# Pck2 (Phosphoenolpyruvate carboxykinase [GTP], mitochondrial), Mus musculus [Q8BH04] (entries 1 to 227 of 455)

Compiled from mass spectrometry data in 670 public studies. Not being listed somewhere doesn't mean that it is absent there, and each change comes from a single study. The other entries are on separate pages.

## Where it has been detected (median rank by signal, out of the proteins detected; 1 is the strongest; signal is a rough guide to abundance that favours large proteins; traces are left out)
lymph node fibroblastic reticular cells: no. 78 of 2800 (1 study)
reprogrammed hepatocytes: no. 140 of 3800 (1 study)
fibroblasts: no. 190 of 6400 (2 studies, 170 to 220)
lung fibroblasts: no. 220 of 7100 (1 study)
pancreatic islets: no. 220 of 5500 (7 studies, 67 to 570)
MIN6 cells: no. 220 of 5600 (2 studies, 170 to 270)
TtT/GF cells: no. 130 of 2000 (1 study)
lacrimal gland: no. 130 of 1500 (1 study)
mIMCD-3 cells: no. 260 of 5100 (2 studies)
sublingual gland: no. 230 of 3900 (1 study)
NSC-34 cells: no. 320 of 6300 (1 study)
Y1 cells: no. 240 of 3400 (1 study)
pancreas: no. 300 of 4800 (4 studies, 280 to 650)
skin fibroblasts: no. 320 of 5400 (1 study)
reticulocytes: no. 220 of 2000 (1 study)
kidney medullary cells: no. 330 of 4200 (1 study)
neural stem cells: no. 330 of 4000 (3 studies, 250 to 3500)
colon epithelium (Mus musculus with Citrobacter rodentium): no. 410 of 6300 (1 study)
E0771 cells: no. 410 of 6000 (1 study)
BMA3.1A7 cells: no. 390 of 5500 (1 study)
Neuro-2a cells: no. 400 of 5200 (4 studies, 230 to 690)
pancreatic beta cells: no. 290 of 2700 (2 studies, 270 to 310)
ovary: no. 470 of 6900 (2 studies, 240 to 690)
IMG microglial cells: no. 510 of 7700 (2 studies, 410 to 600)
pulmonary artery smooth muscle cells: no. 290 of 2200 (1 study)
hematopoietic progenitor cells: no. 500 of 6600 (1 study)
submandibular gland: no. 380 of 3900 (1 study)
preCFU-E bone marrow progenitors: no. 420 of 4400 (1 study)
lineage-negative bone marrow cells: no. 400 of 4000 (1 study)
cancer-associated fibroblasts: no. 500 of 5500 (1 study)
RAW264.7 cells: no. 500 of 5300 (3 studies, 420 to 640)
PMJ2-R cells: no. 130 of 370 (1 study)
pericytes: no. 500 of 5000 (1 study)
LLC cells: no. 530 of 5500 (1 study)
GT1-7 cells: no. 440 of 3700 (1 study)
KP-1 cells: no. 440 of 3600 (1 study)
proximal colon: no. 560 of 5900 (1 study)
KPK cells: no. 450 of 3700 (1 study)
B16-F10 cells: no. 640 of 7400 (1 study)
LM3 cells: no. 580 of 5800 (1 study)
preMegE bone marrow progenitors: no. 500 of 4200 (1 study)
hematopoietic stem cells: no. 300 of 1500 (3 studies, 280 to 620)
iKras PDAC cells: no. 560 of 5100 (1 study)
hepatoma cells: no. 740 of 8600 (1 study)
immortalized macrophages: no. 470 of 3400 (2 studies, 290 to 640)
3T3-L1 adipocytes: no. 440 of 3000 (1 study)
distal colon: no. 620 of 6000 (1 study)
bone marrow inflammatory monocytes: no. 670 of 6700 (1 study)
glomeruli: no. 820 of 9700 (1 study)
bEnd.3 cells: no. 610 of 5300 (2 studies, 490 to 740)
intestinal organoids: no. 570 of 4600 (3 studies, 470 to 780)
C2C12 myoblasts: no. 350 of 1700 (1 study)
B cells: no. 660 of 6000 (3 studies, 580 to 2500)
fetal liver HSPCs: no. 530 of 3800 (1 study)
spleen: no. 680 of 6300 (12 studies, middle half 510 to 860)
cardiac endothelial cells: no. 400 of 2100 (1 study)
Ba/F3 cells: no. 610 of 4900 (3 studies, 530 to 850)
alveolar type 2 cells: no. 540 of 3700 (1 study)
embryonic fibroblasts: no. 620 of 4800 (26 studies, middle half 470 to 820)
type II pneumocytes: no. 360 of 1600 (1 study)
N9 microglia: no. 710 of 6300 (1 study)
pancreatic epithelial cells: no. 670 of 5400 (1 study)
induced regulatory T cells: no. 560 of 3800 (1 study)
bone marrow: no. 610 of 4400 (4 studies, 500 to 1200)
mesangial cells: no. 540 of 3500 (1 study)
NCU10K cells: no. 550 of 3600 (1 study)
calvarial osteoblasts: no. 640 of 4800 (1 study)
MEF cells: no. 670 of 5100 (1 study)
dorsal root ganglion: no. 830 of 7900 (3 studies, 620 to 1500)
spleen B cells: no. 730 of 5900 (2 studies, 680 to 770)
peritoneal mast cells: no. 670 of 4700 (1 study)
J774A.1 cells: no. 760 of 5900 (1 study)
C2C12 cells: no. 850 of 7200 (1 study)
Hoxb8-FL cells: no. 510 of 2600 (1 study)
preosteoclasts: no. 750 of 5600 (1 study)
forebrain: no. 880 of 7600 (1 study)
orthotopic ovarian tumor: no. 310 of 930 (1 study)
colon epithelial cells: no. 700 of 4700 (5 studies, 540 to 1800)
pancreatic cancer organoids: no. 730 of 5100 (1 study)
large intestine: no. 870 of 7300 (1 study)
intestinal epithelial cells: no. 880 of 7300 (1 study)
trachea: no. 380 of 1300 (1 study)
primary myoblasts: no. 760 of 5000 (2 studies, 710 to 800)
activated B cells: no. 950 of 7800 (2 studies, 710 to 1200)
B16 cells: no. 810 of 5600 (1 study)
bone marrow pro/pre-B cells: no. 710 of 4200 (1 study)
podocytes: no. 820 of 5500 (2 studies, 560 to 1100)
pelvis: no. 880 of 6100 (1 study)
small intestine epithelium: no. 740 of 4200 (2 studies, 560 to 910)
forearm bone: no. 900 of 6400 (1 study)
thoracic aorta: no. 1000 of 7900 (1 study)
NIH-3T3 cells: no. 780 of 4600 (8 studies, middle half 560 to 980)
olfactory bulb: no. 710 of 3600 (3 studies, 420 to 1100)
ileum: no. 730 of 3800 (2 studies, 700 to 760)
sperm: no. 770 of 4200 (3 studies, 480 to 1200)
bone marrow monocytes: no. 760 of 4100 (1 study)
spinal cord neural stem cells: no. 900 of 5400 (1 study)
dentate gyrus: no. 870 of 4700 (1 study)
calvaria: no. 870 of 4600 (1 study)
ML-1 cells: no. 1100 of 7000 (1 study)
Hoxb8 progenitor cells: no. 900 of 4800 (1 study)
AML cells: no. 990 of 5600 (1 study)
bone marrow-derived macrophages: no. 870 of 4300 (12 studies, middle half 720 to 980)
monocytic MDSCs: no. 570 of 1900 (1 study)
macrophages: no. 980 of 5500 (2 studies, 530 to 1400)
circle of Willis: no. 840 of 4000 (1 study)
small intestine: no. 1000 of 6000 (2 studies, 890 to 1200)
kidney glomerulus: no. 1200 of 8800 (1 study)
femur: no. 830 of 3700 (2 studies, 740 to 920)
microglia: no. 1000 of 5600 (10 studies, middle half 900 to 1600)
LSK hematopoietic stem and progenitor cells: no. 540 of 1500 (1 study)
aortic root: no. 690 of 2400 (1 study)
colon crypt stem cells: no. 560 of 1600 (1 study)
AML12 cells: no. 900 of 4100 (3 studies, 750 to 1700)
colon: no. 810 of 3300 (12 studies, middle half 720 to 1100)
nucleus accumbens: no. 1000 of 5400 (1 study)
pancreatic cancer cells: no. 1200 of 7100 (1 study)
cecum: no. 930 of 4200 (1 study)
midbrain: no. 1000 of 5100 (1 study)
cardiac outflow tract: no. 1200 of 6200 (1 study)
astrocytes: no. 1200 of 6800 (2 studies, 440 to 2000)
hypothalamus: no. 1100 of 6200 (6 studies, 280 to 1600)
intestine: no. 1300 of 7600 (3 studies, 1100 to 2400)
small cell lung cancer cells: no. 1100 of 5700 (1 study)
EpH4 cells: no. 630 of 1800 (1 study)
BV-2 cells: no. 1200 of 6000 (5 studies, 610 to 1300)
immortalized bone marrow-derived macrophages: no. 990 of 4400 (5 studies, 400 to 1300)
Pfa1 cells: no. 970 of 4100 (1 study)
colon absorptive progenitor cells: no. 620 of 1600 (1 study)
gastruloids: no. 1100 of 5000 (1 study)
tenocytes: no. 1200 of 6200 (1 study)
thalamus: no. 1400 of 8800 (1 study)
stomach: no. 1400 of 7700 (3 studies, 1400 to 1500)
glomerular endothelial cells: no. 980 of 4000 (1 study)
naive CD4+ T cells: no. 980 of 3800 (3 studies, 680 to 2000)
colon enterocytes: no. 620 of 1500 (1 study)
C2C12 myotubes: no. 990 of 3800 (3 studies, 820 to 1700)
Pfa1 embryonic fibroblasts: no. 700 of 1900 (1 study)
Th2 cells: no. 1400 of 7200 (2 studies, 980 to 1800)
Paneth cells (Mus musculus with Salmonella enterica): no. 1100 of 4600 (1 study)
Paneth cells: no. 1100 of 4600 (1 study)
activated splenocytes: no. 1200 of 5000 (1 study)
dorsal root ganglion macrophages: no. 710 of 1900 (1 study)
prostate: no. 930 of 3100 (2 studies, 560 to 1300)
muscle stem cells: no. 1300 of 5900 (2 studies, 840 to 1800)
cytotoxic T cells: no. 1400 of 6600 (5 studies, 1000 to 2000)
marginal zone B cells: no. 1200 of 4900 (1 study)
granulosa cells: no. 970 of 3200 (1 study)
splenic marginal zone B cells: no. 1200 of 4900 (1 study)
RIL-175 cells: no. 760 of 1900 (1 study)
aortic arch: no. 770 of 1900 (2 studies, 350 to 1200)
cultured microglia: no. 1500 of 7000 (1 study)
hippocampus: no. 1200 of 4300 (40 studies, middle half 970 to 1300)
lung: no. 1400 of 6000 (16 studies, middle half 1100 to 1700)
kidney (Mus musculus with Mouse kidney parvovirus): no. 800 of 2100 (1 study)
aorta: no. 1100 of 4000 (4 studies, 950 to 1300)
jejunum: no. 1300 of 5400 (3 studies, 770 to 3300)
colon (Mus musculus with Citrobacter rodentium): no. 1200 of 4700 (1 study)
CLU177 cells: no. 1200 of 4100 (1 study)
RAW264.7 cells (Mus musculus with Streptococcus suis): no. 960 of 2800 (1 study)
cortical astrocytes: no. 1500 of 6500 (1 study)
testis: no. 1500 of 7200 (5 studies, 1400 to 3500)
blood progenitor cells: no. 1700 of 8300 (1 study)
lung tumor: no. 1400 of 5500 (1 study)
paw skin: no. 1500 of 6900 (2 studies, 1400 to 1700)
embryonic stem cells: no. 1300 of 5000 (24 studies, middle half 830 to 1900)
Hoxb8-derived neutrophils: no. 1200 of 3900 (1 study)
superior mesenteric artery: no. 930 of 2400 (1 study)
cortex: no. 1200 of 4200 (3 studies, 1100 to 1700)
blood myeloid cells: no. 1500 of 6000 (1 study)
pre-B cells: no. 1000 of 3000 (2 studies, 450 to 1600)
lung adenocarcinoma cells: no. 1400 of 5500 (1 study)
leukemia stem cells: no. 1500 of 6100 (2 studies, 1200 to 1800)
spinal cord stem cell cultures: no. 1300 of 4900 (1 study)
bone marrow-derived dendritic cells (Mus musculus with Murine coronavirus): no. 980 of 2600 (1 study)
liver endothelial cells: no. 1200 of 4100 (1 study)
CD4+ T cells: no. 1700 of 7100 (7 studies, 970 to 2100)
Hoxb8-derived macrophages: no. 1300 of 4300 (1 study)
forepaw: no. 1200 of 3500 (1 study)
Th17 cells: no. 1400 of 4600 (2 studies, 1200 to 1600)
brain endothelial cells: no. 1300 of 4300 (5 studies, 820 to 1800)
gonadal adipose tissue: no. 1600 of 6400 (1 study)
peritoneal exudate cells: no. 1400 of 4700 (1 study)
subcutaneous white adipose tissue: no. 1600 of 5900 (2 studies, 1300 to 1900)
hepatocellular carcinoma tumor: no. 680 of 1100 (1 study)
spinal cord macrophages: no. 1900 of 8400 (1 study)
muscle: no. 1200 of 3500 (1 study)
retinal progenitor cells: no. 1400 of 4700 (1 study)
pluripotent stem cells: no. 1700 of 7000 (1 study)
glomerulus: no. 1300 of 4200 (5 studies, 880 to 1500)
gonadal white adipocytes: no. 1800 of 7600 (1 study)
muscle satellite cells: no. 1100 of 2700 (1 study)
MPC3 cells: no. 1100 of 2500 (1 study)
hippocampal neurons: no. 1800 of 7300 (2 studies, 1000 to 2600)
lymph node T cells: no. 1800 of 7000 (1 study)
activated T cells: no. 1000 of 2300 (1 study)
osteoclasts: no. 1300 of 3400 (1 study)
cerebral cortex: no. 1600 of 5600 (12 studies, middle half 1500 to 1900)
frontal cortex: no. 1600 of 5400 (2 studies)
lung tumor-derived cells: no. 960 of 1800 (1 study)
kidney: no. 1600 of 5200 (21 studies, middle half 1300 to 1900)
prefrontal cortex: no. 1700 of 5600 (4 studies, 1300 to 2300)
MutuDC cells: no. 1800 of 6400 (1 study)
hippocampal CA pyramidal cell layer: no. 1400 of 3800 (1 study)
mast cells: no. 1900 of 6600 (1 study)
diaphragm: no. 1800 of 6100 (1 study)
mixed forebrain culture: no. 1300 of 3300 (1 study)
spermatocytes: no. 1900 of 7000 (1 study)
cerebellum: no. 1800 of 5700 (8 studies, middle half 1500 to 2300)
colon secretory progenitor cells: no. 790 of 1100 (1 study)
back skin: no. 1400 of 3600 (1 study)
CD8+ T cells: no. 1900 of 6500 (14 studies, middle half 1400 to 2500)
corpus callosum: no. 1700 of 5100 (2 studies, 1300 to 2100)
blastocyst: no. 1600 of 4300 (2 studies, 760 to 2400)
peritoneal macrophages: no. 2000 of 6800 (1 study)
kidney tubules: no. 1900 of 6100 (2 studies, 1800 to 2000)
Hepa 1-6 cells: no. 1900 of 6100 (2 studies, 1700 to 2100)
anterior presomitic mesoderm: no. 2100 of 7500 (1 study)
liver sinusoidal endothelial cells: no. 2000 of 6500 (1 study)
T cells: no. 1900 of 6100 (3 studies, 1800 to 2300)
striatum: no. 1900 of 5700 (7 studies, 1200 to 2300)
hepatocytes: no. 2100 of 7100 (2 studies)
neural retina: no. 2000 of 6200 (2 studies, 1800 to 2200)
visceral adipose tissue: no. 2000 of 6300 (2 studies, 1400 to 2700)
brain: no. 1700 of 4400 (41 studies, middle half 1400 to 2100)
somites: no. 2200 of 7500 (1 study)
embryo: no. 2000 of 5700 (1 study)